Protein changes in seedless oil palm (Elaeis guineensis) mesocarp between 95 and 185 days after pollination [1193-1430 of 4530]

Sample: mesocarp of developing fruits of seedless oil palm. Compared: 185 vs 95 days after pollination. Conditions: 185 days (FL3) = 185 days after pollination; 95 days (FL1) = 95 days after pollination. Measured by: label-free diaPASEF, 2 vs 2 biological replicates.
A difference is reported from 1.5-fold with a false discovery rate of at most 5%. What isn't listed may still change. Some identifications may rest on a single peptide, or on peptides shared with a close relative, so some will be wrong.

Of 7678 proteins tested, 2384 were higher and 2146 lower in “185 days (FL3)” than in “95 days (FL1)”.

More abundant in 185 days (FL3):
Gene or accession,Protein,Factor,Replicates agreeing
ncbi_105053557,"XP_010933068.1 protein TIC 20-II, chloroplastic",4.1x,2/2
ncbi_105050621,"XP_010929009.1 glucose-1-phosphate adenylyltransferase small subunit, chloroplastic/amyloplastic",4.1x,2/2
ncbi_105047686,XP_010925031.1 cytidine deaminase 1,4.1x,2/2
ncbi_105054950,"XP_010934913.1 tricetin 3',4',5'-O-trimethyltransferase",4.1x,2/2
ncbi_105054726,"XP_029123652.1 protochlorophyllide-dependent translocon component 52, chloroplastic isoform X1",4.1x,2/2
ncbi_105056792,XP_010937405.1 protein EXORDIUM-like 2,4.1x,2/2
ncbi_105047600,XP_010924896.1 protein transport protein Sec24-like At3g07100,4.1x,2/2
ncbi_105038997,XP_010913256.1 aspartyl protease family protein At5g10770,4x,2/2
ncbi_105057459,"XP_010938375.1 lipoamide acyltransferase component of branched-chain alpha-keto acid dehydrogenase complex, mitochondrial isoform X1",4x,2/2
ncbi_105034637,XP_010908157.3 pyrophosphate-energized vacuolar membrane proton pump,4x,2/2
ncbi_105034441,"XP_029117463.1 riboflavin biosynthesis protein PYRR, chloroplastic isoform X1",4x,2/2
ncbi_105055461,XP_010935577.1 uncharacterized protein LOC105055461 isoform X1,4x,2/2
ncbi_105045328,"XP_010921867.1 probable calcium-transporting ATPase 8, plasma membrane-type",4x,2/2
ncbi_105042511,"XP_010918067.2 3-isopropylmalate dehydratase large subunit, chloroplastic-like",4x,2/2
ncbi_105040248,XP_029118939.1 aromatic aminotransferase ISS1 isoform X1,4x,2/2
ncbi_105049539,"XP_010927512.1 probable cadmium/zinc-transporting ATPase HMA1, chloroplastic isoform X1",4x,2/2
ncbi_105040470,XP_010915312.1 probable protein phosphatase 2C 12,4x,2/2
ncbi_105051976,XP_010930946.2 cationic peroxidase SPC4,4x,2/2
ncbi_105045703,XP_010922371.1 UDP-glucuronic acid decarboxylase 6,4x,2/2
ncbi_105058615,XP_010939896.1 adipocyte plasma membrane-associated protein,4x,2/2
ncbi_105040837,XP_010915852.1 peroxisomal fatty acid beta-oxidation multifunctional protein,4x,2/2
ncbi_105050350,"XP_010928624.1 ATP synthase subunit epsilon, mitochondrial",4x,2/2
ncbi_105052482,"XP_019708601.2 peptide chain release factor APG3, chloroplastic isoform X1",4x,2/2
ncbi_105038040,XP_010912027.1 probable serine/threonine-protein kinase At1g01540,4x,2/2
ncbi_105052445,XP_010931549.1 probable sugar phosphate/phosphate translocator At4g32390,4x,2/2
ncbi_105042097,"XP_010917497.1 phosphoglucomutase, cytoplasmic 2",3.9x,2/2
ncbi_105035172,XP_010908922.1 protein CDI,3.9x,2/2
ncbi_105058153,XP_010939287.1 UDP-glucose 6-dehydrogenase 5,3.9x,2/2
ncbi_105054153,XP_010933902.1 ABC transporter B family member 28 isoform X1,3.9x,2/2
ncbi_105033301,XP_010906341.1 protein RER1B,3.9x,2/2
ncbi_105035901,"XP_010909913.1 cationic amino acid transporter 2, vacuolar",3.9x,2/2
ncbi_105049778,"XP_010927827.1 LOW QUALITY PROTEIN: adenylate kinase, chloroplastic",3.9x,2/2
ncbi_105035595,XP_010909497.1 mitochondrial carnitine/acylcarnitine carrier-like protein,3.9x,2/2
ncbi_105056183,XP_010936596.1 uncharacterized protein LOC105056183,3.9x,2/2
ncbi_105033532,"XP_010906694.1 D-lactate dehydrogenase [cytochrome], mitochondrial isoform X1",3.9x,2/2
ncbi_105051171,XP_019708220.2 norbelladine 4'-O-methyltransferase,3.9x,2/2
ncbi_105061572,XP_010943970.1 uncharacterized protein LOC105061572,3.9x,2/2
ncbi_105056623,XP_010937183.1 methyltransferase-like protein 7A,3.9x,2/2
ncbi_105037879,XP_010911803.1 zinc protease PQQL-like isoform X1,3.9x,2/2
ncbi_105050995,XP_010929537.1 probable protein phosphatase 2C 39,3.9x,2/2
ncbi_105061057,XP_010943291.1 fasciclin-like arabinogalactan protein 2,3.9x,2/2
ncbi_105049664,"XP_029121821.1 oleoyl-acyl carrier protein thioesterase 1, chloroplastic isoform X1",3.9x,2/2
ncbi_105058030,"XP_010939098.1 protein TRIGALACTOSYLDIACYLGLYCEROL 5, chloroplastic",3.9x,2/2
ncbi_105054070,"XP_010933768.1 electron transfer flavoprotein-ubiquinone oxidoreductase, mitochondrial isoform X1",3.9x,2/2
ncbi_105046553,XP_010923472.1 PRA1 family protein F3,3.8x,2/2
ncbi_105036626,XP_010910681.1 transportin-1,3.8x,2/2
ncbi_105051395,"XP_010930131.1 protoporphyrinogen oxidase, mitochondrial isoform X1",3.8x,2/2
ncbi_105047830,XP_010925227.1 chaperone protein dnaJ 49,3.8x,2/2
ncbi_105049537,"XP_010927510.1 D-3-phosphoglycerate dehydrogenase 3, chloroplastic",3.8x,2/2
ncbi_105034264,"XP_010907643.1 carotene epsilon-monooxygenase, chloroplastic isoform X1",3.8x,2/2
ncbi_105056191,XP_010936606.1 putative MO25-like protein At5g47540,3.8x,2/2
ncbi_105055201,"XP_010935254.1 1,4-alpha-glucan-branching enzyme, chloroplastic/amyloplastic",3.8x,2/2
ncbi_105034465,XP_010907949.1 uncharacterized protein LOC105034465 isoform X1,3.8x,2/2
ncbi_105053983,XP_010933642.1 coatomer subunit alpha-1,3.8x,2/2
ncbi_105038022,XP_010911995.2 LOW QUALITY PROTEIN: glycerol-3-phosphate acyltransferase 9,3.8x,2/2
ncbi_105044515,"XP_010920750.1 calcium-transporting ATPase 4, endoplasmic reticulum-type",3.8x,2/2
ncbi_105052854,XP_010932119.1 trafficking protein particle complex subunit 11 isoform X1,3.7x,2/2
ncbi_105051523,XP_010930313.1 cleavage and polyadenylation specificity factor subunit 3-I,3.7x,2/2
ncbi_105033668,XP_019702288.1 monosaccharide-sensing protein 2 isoform X1,3.7x,2/2

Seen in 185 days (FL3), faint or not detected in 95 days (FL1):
Gene or accession,Protein,Replicates detected
ncbi_105039883,XP_010914496.1 trafficking protein particle complex II-specific subunit 130 homolog isoform X1,2/2
ncbi_105044841,XP_010921173.1 protein NETWORKED 4B,2/2
ncbi_105043907,XP_010919934.1 uncharacterized protein At2g38710,2/2
ncbi_105057839,XP_010938847.1 probable cytochrome P450 313a4 isoform X1,2/2
ncbi_105059899,"XP_010941701.1 ent-kaur-16-ene synthase, chloroplastic",2/2
ncbi_105046082,XP_010922883.1 desiccation-related protein clone PCC6-19,2/2
ncbi_105054891,XP_010934822.1 adenylyl-sulfate kinase 3,2/2
ncbi_105044770,XP_010921077.1 uncharacterized protein LOC105044770 isoform X1,2/2
ncbi_105052523,XP_010931657.1 uncharacterized protein LOC105052523,2/2
ncbi_105059771,XP_010941502.1 protein NPG1 isoform X1,2/2
ncbi_105037446,XP_010911410.2 flavin-containing monooxygenase FMO GS-OX-like 4,2/2
ncbi_105052691,XP_010931902.1 vacuolar sorting protein 18,2/2
ncbi_105061130,XP_019701558.1 uncharacterized protein LOC105061130,2/2
ncbi_105034567,XP_010911328.1 trihelix transcription factor ASIL1,2/2
ncbi_105053242,XP_010932638.1 GDT1-like protein 5,2/2
ncbi_105050261,XP_019707726.1 fimbrin-5 isoform X1,2/2
ncbi_105050656,XP_010929064.1 D-aminoacyl-tRNA deacylase isoform X1,2/2
ncbi_105041253,XP_010916436.1 LOW QUALITY PROTEIN: alpha/beta hydrolase domain-containing protein 17B,2/2
ncbi_105049927,XP_019708805.2 receptor-like serine/threonine-protein kinase SD1-8,2/2
ncbi_105039894,XP_010914509.1 pathogenesis-related protein 1,2/2
ncbi_105049322,XP_010927246.1 centromere-associated protein E,2/2
ncbi_105054081,XP_010933783.1 uncharacterized protein LOC105054081,2/2
ncbi_105060114,XP_010942033.1 E3 ubiquitin-protein ligase KEG,2/2
ncbi_105055970,XP_029123667.1 DExH-box ATP-dependent RNA helicase DExH14 isoform X1,2/2
ncbi_105038034,XP_010912020.1 ethylene-responsive transcription factor ABR1,2/2
ncbi_105035704,XP_010909662.1 uncharacterized protein LOC105035704 isoform X1,2/2
ncbi_105035082,XP_010908792.1 uncharacterized protein LOC105035082,2/2
ncbi_105051259,XP_010929908.2 LOW QUALITY PROTEIN: protein NBR1 homolog,2/2
ncbi_105054504,XP_010934335.1 uncharacterized protein LOC105054504,2/2
ncbi_105036606,XP_010910661.1 pathogenesis-related protein 1,2/2
ncbi_105033582,XP_010906748.1 uncharacterized protein LOC105033582,2/2
ncbi_105039621,,2/2
ncbi_105045399,XP_010921967.1 protein MAEA homolog,2/2
ncbi_105032991,XP_010905904.3 protein DETOXIFICATION 29 isoform X1,2/2
ncbi_105059818,XP_029116278.1 trafficking protein particle complex subunit 8,2/2
ncbi_105046039,XP_010922825.1 cyclin-dependent kinase B1-1,2/2
ncbi_105046291,XP_010923145.2 steroid 5-alpha-reductase DET2,2/2
ncbi_105038758,XP_010912944.1 dolichol-phosphate mannosyltransferase subunit 1,2/2
ncbi_105055777,XP_010936061.1 FAD synthase isoform X1,2/2
ncbi_105033695,XP_010906892.1 uncharacterized protein LOC105033695,2/2
ncbi_105045249,XP_010921770.1 cullin-1,2/2
ncbi_105046733,XP_019706705.1 ABC transporter I family member 10 isoform X1,2/2
ncbi_105057952,"XP_010939030.1 protein CHUP1, chloroplastic",2/2
ncbi_105040374,XP_010915166.1 protein NRT1/ PTR FAMILY 4.6 isoform X1,2/2
ncbi_105033568,"XP_010906729.1 probable inactive ATP-dependent zinc metalloprotease FTSHI 2, chloroplastic",2/2
ncbi_105040810,XP_019704429.1 LOW QUALITY PROTEIN: proline-rich receptor-like protein kinase PERK1,2/2
ncbi_105038120,XP_010912117.1 probable E3 ubiquitin-protein ligase ARI8,2/2
ncbi_105045183,XP_010921658.1 dormancy-associated protein homolog 3,2/2
ncbi_105047169,XP_010924278.1 sugar transporter ERD6-like 6,2/2
ncbi_105058020,XP_010939075.1 signal peptide peptidase 1 isoform X1,2/2
ncbi_105043414,XP_010919249.1 RHOMBOID-like protein 2,2/2
ncbi_105053355,XP_010932760.1 uncharacterized protein LOC105053355 isoform X1,2/2
ncbi_105038049,XP_010912040.1 uncharacterized protein LOC105038049 isoform X1,2/2
ncbi_105044465,XP_010920680.1 soluble inorganic pyrophosphatase 4,2/2
ncbi_105052167,XP_029122604.1 protein NEDD1 isoform X1,2/2
ncbi_105049345,XP_029121602.1 coatomer subunit beta-1,2/2
ncbi_105037802,XP_010911726.1 desiccation-related protein PCC13-62,2/2
ncbi_105046902,XP_010923950.1 pectinesterase,2/2
ncbi_105049432,"XP_010927368.2 CCR4-NOT transcription complex subunit 10, partial",2/2
ncbi_105052267,XP_010931328.1 cationic peroxidase 1,2/2

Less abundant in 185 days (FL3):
Gene or accession,Protein,Factor,Replicates agreeing
ncbi_105049313,XP_010927227.1 DNA-binding protein BIN4 isoform X1,4.1x,2/2
ncbi_105046839,"XP_010923875.1 glucan endo-1,3-beta-glucosidase 1",4.1x,2/2
ncbi_105056708,XP_010937316.1 probable nucleoredoxin 1-1,4.1x,2/2
ncbi_105051849,XP_010930785.1 dirigent protein 22,4.1x,2/2
ncbi_105045320,XP_010921860.1 nascent polypeptide-associated complex subunit alpha-like protein 1,4.1x,2/2
ncbi_105052269,XP_010931330.1 peroxidase 4,4.1x,2/2
ncbi_109505733,XP_029119723.1 superoxide dismutase,4.1x,2/2
ncbi_105043704,XP_010919666.1 LOW QUALITY PROTEIN: probable isoaspartyl peptidase/L-asparaginase 3,4.1x,2/2
ncbi_105036564,XP_010910623.1 lysosomal Pro-X carboxypeptidase,4.1x,2/2
ncbi_105050979,XP_010929515.1 histone H2A.1,4.1x,2/2
ncbi_105059774,XP_010941506.1 stress-response A/B barrel domain-containing protein HS1,4.1x,2/2
ncbi_105048011,XP_010925494.1 RGG repeats nuclear RNA binding protein A,4x,2/2
ncbi_105050260,XP_010928515.1 fasciclin-like arabinogalactan protein 7,4x,2/2
ncbi_105051274,XP_010929918.1 cytochrome b5,4x,2/2
ncbi_105057088,XP_029123950.1 phosphoinositide phospholipase C 2,4x,2/2
ncbi_105058997,NP_001306846.1 stem-specific protein TSJT1-like,4x,2/2
ncbi_105033010,XP_010905932.1 membrane-anchored ubiquitin-fold protein 3 isoform X1,4x,2/2
ncbi_105050487,"XP_010928835.1 rhodanese-like domain-containing protein 9, chloroplastic",4x,2/2
ncbi_105051630,XP_019708186.1 endochitinase EP3,4x,2/2
ncbi_105040064,XP_019703513.2 LOW QUALITY PROTEIN: probable disease resistance protein RF45,4x,2/2
ncbi_105038569,XP_010912721.1 22.7 kDa class IV heat shock protein,4x,2/2
ncbi_105049389,XP_010927314.1 AT-hook motif nuclear-localized protein 10,4x,2/2
ncbi_105053346,XP_010932747.1 YTH domain-containing protein ECT4,4x,2/2
ncbi_105038374,XP_010912468.1 glycine-rich protein 2,4x,2/2
ncbi_105035528,XP_019702918.2 G-type lectin S-receptor-like serine/threonine-protein kinase LECRK2,4x,2/2
ncbi_105051071,"XP_010929652.1 acyl carrier protein 1, chloroplastic",4x,2/2
ncbi_105033209,XP_010906206.1 protein DEK isoform X1,4x,2/2
ncbi_105033233,XP_010906242.1 WD40 repeat-containing protein HOS15,3.9x,2/2
ncbi_105057698,XP_010938694.1 superoxide dismutase,3.9x,2/2
ncbi_105036843,XP_010910872.1 tropinone reductase homolog At5g06060,3.9x,2/2
ncbi_105056307,"XP_010936761.1 ATP synthase subunit O, mitochondrial",3.9x,2/2
ncbi_105038790,XP_010912995.1 SWI/SNF complex subunit SWI3A isoform X1,3.9x,2/2
ncbi_105058749,XP_010940082.1 putative H/ACA ribonucleoprotein complex subunit 1-like protein 1,3.9x,2/2
ncbi_105043663,XP_010919597.1 uncharacterized protein LOC105043663 isoform X1,3.9x,2/2
ncbi_105054034,XP_010933713.1 beta-fructofuranosidase 1,3.9x,2/2
ncbi_105035607,XP_010909511.1 40S ribosomal protein S20-1,3.9x,2/2
ncbi_105054867,XP_010934797.1 uncharacterized protein LOC105054867,3.9x,2/2
ncbi_105033910,XP_010907188.1 5'-methylthioadenosine/S-adenosylhomocysteine nucleosidase 2 isoform X1,3.9x,2/2
ncbi_105033101,"XP_010906055.1 glucan endo-1,3-beta-glucosidase 11",3.9x,2/2
ncbi_105041426,XP_010916701.1 uncharacterized protein LOC105041426,3.9x,2/2
ncbi_105038598,XP_019704194.1 2-alkenal reductase (NADP(+)-dependent),3.9x,2/2
ncbi_105053817,XP_010933423.1 protein RDM16 isoform X1,3.9x,2/2
ncbi_105034027,"XP_010907351.1 RNA-binding protein CP33, chloroplastic",3.9x,2/2
ncbi_105032115,XP_010904770.1 CASP-like protein 1E1,3.9x,2/2
ncbi_105052222,XP_010931262.1 mitochondrial import inner membrane translocase subunit Tim9,3.9x,2/2
ncbi_105033473,XP_010906603.1 laccase-17,3.9x,2/2
ncbi_105042003,XP_010917402.1 40S ribosomal protein SA,3.8x,2/2
ncbi_105046130,XP_010922949.1 60S ribosomal protein L30,3.8x,2/2
ncbi_105037992,XP_010911946.1 glycine-rich RNA-binding protein RZ1A,3.8x,2/2
ncbi_105045793,"XP_010922498.1 L-ascorbate peroxidase, cytosolic",3.8x,2/2
ncbi_105032400,"XP_010905146.1 glycine-rich RNA-binding protein 2, mitochondrial",3.8x,2/2
ncbi_105060451,XP_029116378.1 RNA-binding protein Y14A isoform X1,3.8x,2/2
ncbi_105047622,XP_010924923.1 NADP-specific glutamate dehydrogenase isoform X1,3.8x,2/2
ncbi_12079392,YP_006073105.1 photosystem I assembly protein ycf3,3.8x,2/2
ncbi_105035759,XP_019702990.1 chloroplastic lipocalin,3.8x,2/2
ncbi_105043224,"XP_010918997.1 PGR5-like protein 1A, chloroplastic",3.8x,2/2
ncbi_105056685,XP_010937281.1 phosphoinositide phosphatase SAC2,3.8x,2/2
ncbi_105047501,XP_010924741.1 uncharacterized protein LOC105047501,3.8x,2/2
ncbi_105056402,XP_010936895.1 THO complex subunit 2,3.8x,2/2

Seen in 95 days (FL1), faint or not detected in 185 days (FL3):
Id,Protein,Replicates detected
ncbi_105056817,XP_010937444.1 cryptochrome-1,2/2
ncbi_105053710,XP_010933269.1 uncharacterized protein LOC105053710,2/2
ncbi_105053875,XP_010933499.1 plant intracellular Ras-group-related LRR protein 5 isoform X1,2/2
ncbi_105052702,XP_010931920.1 uncharacterized protein LOC105052702 isoform X2,2/2
ncbi_105034525,XP_010908028.1 extra-large guanine nucleotide-binding protein 1 isoform X1,2/2
ncbi_105051256,XP_010929906.1 fatty-acid-binding protein 1,2/2
ncbi_105045741,XP_010922425.1 uncharacterized protein LOC105045741,2/2
ncbi_105051106,XP_010929701.1 uncharacterized protein LOC105051106,2/2
ncbi_105044049,XP_010920130.1 synaptotagmin-2,2/2
ncbi_105038776,XP_010912972.1 uncharacterized protein LOC105038776,2/2
ncbi_105051404,XP_010930148.1 receptor protein kinase-like protein ZAR1,2/2
ncbi_105053685,XP_010933242.1 probable leucine-rich repeat receptor-like protein kinase At1g35710,2/2
ncbi_12079418,YP_006073134.1 cytochrome b6,2/2
ncbi_105049054,XP_010926891.1 protein G1-like1,2/2
ncbi_105046641,XP_010923595.1 UDP-glycosyltransferase 83A1,2/2
ncbi_105041309,XP_010916525.1 probable LRR receptor-like serine/threonine-protein kinase At1g53440 isoform X1,2/2
ncbi_105052784,XP_019708632.1 xyloglucan endotransglucosylase/hydrolase protein 9,2/2
ncbi_105047353,XP_010924563.1 protein NINJA homolog 1,2/2
ncbi_105045265,XP_029120775.1 probable esterase PIR7A isoform X1,2/2
ncbi_105043404,XP_010919239.1 E3 ubiquitin ligase BIG BROTHER-related isoform X1,2/2
ncbi_105038773,XP_010912964.1 probable ribosome biogenesis protein RLP24,2/2
ncbi_105056044,XP_010936406.1 protein PYRICULARIA ORYZAE RESISTANCE 21,2/2
ncbi_105041595,XP_029119329.1 14-3-3-like protein 16R,2/2
ncbi_105039701,XP_029118724.1 protein SUPPRESSOR OF FRI 4 isoform X1,2/2
ncbi_105052177,XP_010931213.1 transcription initiation factor TFIID subunit 12b isoform X1,2/2
ncbi_105049965,XP_010928098.1 RNA-binding protein cabeza,2/2
ncbi_105052312,XP_010931383.1 transcription elongation factor TFIIS,2/2
ncbi_109506755,XP_019711095.1 uncharacterized protein LOC109506755,2/2
ncbi_105033583,XP_019702255.1 LOW QUALITY PROTEIN: G-type lectin S-receptor-like serine/threonine-protein kinase LECRK4,2/2
ncbi_105045918,XP_019705950.1 probable staphylococcal-like nuclease CAN1 isoform X1,2/2
ncbi_105059265,XP_010940800.1 uncharacterized protein LOC105059265,2/2
ncbi_105057255,XP_029124011.1 LOW QUALITY PROTEIN: zinc finger CCCH domain-containing protein 53-like,2/2
ncbi_105039789,XP_010914361.1 ribosome biogenesis protein NOP53,2/2
ncbi_105048141,XP_010925657.1 gibberellin 2-beta-dioxygenase 1,2/2
ncbi_114914212,XP_029120634.1 uncharacterized protein LOC114914212,2/2
ncbi_105052389,XP_010931488.1 protein DETOXIFICATION 21,2/2
ncbi_114913760,"XP_010909351.2 protein CHLOROPLAST ENHANCING STRESS TOLERANCE, chloroplastic",2/2
ncbi_105059482,"XP_029118734.1 fe-S cluster assembly factor HCF101, chloroplastic isoform X1",2/2
ncbi_105055039,XP_019709780.1 LOW QUALITY PROTEIN: probable linoleate 9S-lipoxygenase 5,2/2
ncbi_105060920,XP_010943104.1 uncharacterized protein LOC105060920,2/2
ncbi_105043348,XP_010919161.1 barley B recombinant-like protein D isoform X1,2/2
ncbi_105059751,XP_010941477.1 probable receptor-like protein kinase At5g18500,2/2
ncbi_105060728,XP_010942875.1 venom phosphodiesterase 2,2/2
ncbi_105048840,XP_010926616.1 uncharacterized protein LOC105048840,2/2
ncbi_105045405,XP_010921975.1 protein STRUBBELIG-RECEPTOR FAMILY 3,2/2
ncbi_105032700,XP_010905518.1 indole-3-acetic acid-amido synthetase GH3.10,2/2
ncbi_105038268,XP_010912316.2 uncharacterized protein LOC105038268,2/2
ncbi_105052306,XP_010931378.1 RNA-binding protein 28,2/2
ncbi_105059569,XP_010941204.1 BUD13 homolog,2/2
ncbi_105039980,XP_010914637.1 uncharacterized protein LOC105039980,2/2
ncbi_105061472,XP_029116640.1 uncharacterized protein LOC105061472 isoform X1,2/2
ncbi_105049067,XP_010926905.1 LRR receptor-like serine/threonine-protein kinase FLS2,2/2
ncbi_105051104,"XP_010929698.1 protein COFACTOR ASSEMBLY OF COMPLEX C SUBUNIT B CCB1, chloroplastic",2/2
ncbi_105049050,XP_010926887.1 patellin-4,2/2
ncbi_105059185,"XP_010940718.1 protein PROTON GRADIENT REGULATION 5, chloroplastic",2/2
ncbi_105059510,XP_010941135.1 (S)-2-hydroxy-acid oxidase GLO1,2/2
ncbi_105060110,XP_010942024.1 splicing factor 3B subunit 4,2/2
ncbi_105039680,NP_001306836.1 nuclear transcription factor Y subunit C-2-like,2/2
ncbi_105042432,XP_019704394.1 protein YABBY 2 isoform X1,2/2
ncbi_105047238,XP_010924372.1 high mobility group B protein 14,2/2